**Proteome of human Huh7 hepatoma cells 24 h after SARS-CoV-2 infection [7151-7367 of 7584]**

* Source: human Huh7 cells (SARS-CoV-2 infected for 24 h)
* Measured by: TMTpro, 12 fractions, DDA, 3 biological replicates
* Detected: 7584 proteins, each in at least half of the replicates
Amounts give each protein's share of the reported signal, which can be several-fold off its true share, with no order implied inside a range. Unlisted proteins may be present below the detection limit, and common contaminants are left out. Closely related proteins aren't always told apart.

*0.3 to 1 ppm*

| Symbol | Accession |
| --- | --- |
| A1BG | P04217 |
| ABCA2 | Q9BZC7 |
| ABHD13 | Q7L211 |
| ADAMTS1 | Q9UHI8 |
| ADCK1 | Q86TW2 |
| AKT3 | Q9Y243 |
| ALDH1A3 | P47895 |
| ALDOB | P05062 |
| ANKRD44 | Q8N8A2 |
| AP3M2 | P53677 |
| AP4M1 | O00189 |
| APBA2 | Q99767 |
| ATP1A3 | P13637 |
| AUH | Q13825 |
| B9D1 | Q9UPM9 |
| BBS1 | Q8NFJ9 |
| BHLHA15 | Q7RTS1 |
| BLTP1 | Q2LD37 |
| BNIP3 | Q12983 |
| CABLES1 | Q8TDN4 |
| CACNA2D2 | Q9NY47 |
| CBX6 | O95503 |
| CCDC32 | Q9BV29 |
| CCNL1 | Q9UK58 |
| CCNT2 | O60583 |
| CD109 | Q6YHK3 |
| CDK17 | Q00537 |
| CDK8 | P49336 |
| CHD5 | Q8TDI0 |
| CHN1 | P15882 |
| COMMD7 | Q86VX2 |
| CPAP | Q9HC77 |
| CRADD | P78560 |
| CYFIP2 | Q96F07 |
| CYP2S1 | Q96SQ9 |
| DAB2IP | Q5VWQ8 |
| DCAF12 | Q5T6F0 |
| DCDC2 | Q9UHG0 |
| DDX11L8 | A8MPP1 |
| DENND1B | Q6P3S1 |
| DGKE | P52429 |
| DOK1 | Q99704 |
| DOP1B | Q9Y3R5 |
| DVL1P1 | P54792 |
| DYNC2I2 | Q96EX3 |
| E2F4 | Q16254 |
| EHD2 | Q9NZN4 |
| EIF1B | O60739 |
| ELMO1 | Q92556 |
| ESRRA | P11474 |
| EZH1 | Q92800 |
| FAM171A1 | Q5VUB5 |
| FBXL15 | Q9H469 |
| FBXW11 | Q9UKB1 |
| FBXW9 | Q5XUX1 |
| FRMD4B | Q9Y2L6 |
| FSTL1 | Q12841 |
| GALNT13 | Q8IUC8 |
| GALNT5 | Q7Z7M9 |
| GFPT2 | O94808 |
| GNPDA2 | Q8TDQ7 |
| GPN3 | Q9UHW5 |
| HIVEP1 | P15822 |
| HPS3 | Q969F9 |
| ID1 | P41134 |
| IFNGR1 | P15260 |
| IFRD1 | O00458 |
| IFT57 | Q9NWB7 |
| INO80B | Q9C086 |
| INO80D | Q53TQ3 |
| ITGA3 | P26006 |
| KAT14 | Q9H8E8 |
| KCTD1 | Q719H9 |
| KCTD20 | Q7Z5Y7 |
| KHK | P50053 |
| KIAA0586 | Q9BVV6 |
| KLHDC10 | Q6PID8 |
| KLHDC8B | Q8IXV7 |
| KLHL25 | Q9H0H3 |
| KLHL8 | Q9P2G9 |
| LAMA1 | P25391 |
| LPCAT2 | Q7L5N7 |
| LRFN3 | Q9BTN0 |
| LRIG1 | Q96JA1 |
| LTO1 | Q8WV07 |
| MAPKAP1 | Q9BPZ7 |
| MAST2 | Q6P0Q8 |
| MAST4 | O15021 |
| MB21D2 | Q8IYB1 |
| MDGA2 | Q7Z553 |
| MEAK7 | Q6P9B6 |
| MEIS1 | O00470 |
| MEIS2 | O14770 |
| MKRN3 | Q13064 |
| MLLT11 | Q13015 |
| MPHOSPH9 | Q99550 |
| MTCL1 | Q9Y4B5 |
| MTCL2 | O94964 |
| MYO1F | O00160 |
| MYRF | Q9Y2G1 |
| N4BP3 | O15049 |
| NADK | O95544 |
| NCKAP5L | Q9HCH0 |
| NCOA7 | Q8NI08 |
| NCR3LG1 | Q68D85 |
| NEK4 | P51957 |
| NET1 | Q7Z628 |
| OSBPL10 | Q9BXB5 |
| P3H2 | Q8IVL5 |
| PALB2 | Q86YC2 |
| PATJ | Q8NI35 |
| PBX2 | P40425 |
| PCDHGB5 | Q9Y5G0 |
| PCGF5 | Q86SE9 |
| PCNX3 | Q9H6A9 |
| PDK2 | Q15119 |
| PGS1 | Q32NB8 |
| PHF20 | Q9BVI0 |
| PHYHIPL | Q96FC7 |
| PLCG2 | P16885 |
| PLEKHG2 | Q9H7P9 |
| PLEKHO2 | Q8TD55 |
| PLSCR3 | Q9NRY6 |
| POC1A | Q8NBT0 |
| POLR2D | O15514 |
| POTEI | P0CG38 |
| POTEJ | P0CG39 |
| PPP1R13L | Q8WUF5 |
| PPP1R37 | O75864 |
| PRDM16 | Q9HAZ2 |
| PRKCQ | Q04759 |
| PRNP | P04156 |
| PROSER1 | Q86XN7 |
| PRR5 | P85299 |
| PSEN2 | P49810 |
| PSMG4 | Q5JS54 |
| PTPRG | P23470 |
| PTPRS | Q13332 |
| RAB11FIP2 | Q7L804 |
| RAB38 | P57729 |
| RAB3C | Q96E17 |
| RAB3IP | Q96QF0 |
| RAD51B | O15315 |
| RAPGEF1 | Q13905 |
| RBBP8 | Q99708 |
| RIPK2 | O43353 |
| RNF139 | Q8WU17 |
| RPUSD1 | Q9UJJ7 |
| RTKN2 | Q8IZC4 |
| SARM1 | Q6SZW1 |
| SBF2 | Q86WG5 |
| SDSL | Q96GA7 |
| SEPTIN5 | Q99719 |
| SERPINB8 | P50452 |
| SESN2 | P58004 |
| SESN3 | P58005 |
| SH3GL3 | Q99963 |
| SH3RF1 | Q7Z6J0 |
| SHANK2 | Q9UPX8 |
| SHB | Q15464 |
| SIAE | Q9HAT2 |
| SLC2A4 | P14672 |
| SLC36A1 | Q7Z2H8 |
| SLC44A2 | Q8IWA5 |
| SLCO1B3 | Q9NPD5 |
| SMURF1 | Q9HCE7 |
| SP110 | Q9HB58 |
| SP2 | Q02086 |
| SP4 | Q02446 |
| SPATA20 | Q8TB22 |
| SPIRE1 | Q08AE8 |
| SSH3 | Q8TE77 |
| STAM2 | O75886 |
| STEAP3 | Q658P3 |
| STK35 | Q8TDR2 |
| STK40 | Q8N2I9 |
| SUSD2 | Q9UGT4 |
| TBC1D22A | Q8WUA7 |
| TBC1D25 | Q3MII6 |
| TCF7 | P36402 |
| TECPR2 | O15040 |
| TFDP1 | Q14186 |
| TFDP2 | Q14188 |
| THUMPD2 | Q9BTF0 |
| TIMM10B | Q9Y5J6 |
| TMEM132A | Q24JP5 |
| TOP1MT | Q969P6 |
| TPBG | Q13641 |
| TRIM13 | O60858 |
| TRIM3 | O75382 |
| TTC14 | Q96N46 |
| UNC93B1 | Q9H1C4 |
| USP25 | Q9UHP3 |
| WDFY3 | Q8IZQ1 |
| WDR25 | Q64LD2 |
| WDSUB1 | Q8N9V3 |
| ZBTB7A | O95365 |
| ZFP37 | Q9Y6Q3 |
| ZFYVE27 | Q5T4F4 |
| ZIC2 | O95409 |
| ZNF131 | P52739 |
| ZNF133 | P52736 |
| ZNF14 | P17017 |
| ZNF195 | O14628 |
| ZNF362 | Q5T0B9 |
| ZNF507 | Q8TCN5 |
| ZNF561 | Q8N587 |
| ZNF580 | Q9UK33 |
| ZNF608 | Q9ULD9 |
| ZNF616 | Q08AN1 |
| ZNF623 | O75123 |
| ZNF691 | Q5VV52 |
| ZNF823 | P16415 |
| ZNFX1 | Q9P2E3 |
| ZNRF2 | Q8NHG8 |
| ZSCAN2 | Q7Z7L9 |
| ZSWIM8 | A7E2V4 |